Title: Gallus gallus Uncharacterized protein (CALM1) [A0A1D5P2H5]

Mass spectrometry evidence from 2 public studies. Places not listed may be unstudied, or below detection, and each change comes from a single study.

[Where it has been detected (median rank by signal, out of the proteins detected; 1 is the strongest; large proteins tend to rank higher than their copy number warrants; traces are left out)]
- embryonic fibroblasts — no. 150 of 2300 (1 study)
- chondrogenic micromass culture — no. 630 of 5900 (1 study)

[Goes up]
- day 15 vs day 1 of chondrogenic culture [chondrogenic micromass cultures from chicken embryonic limb bud chondroprogenitor cells]: 2.3x (n=3)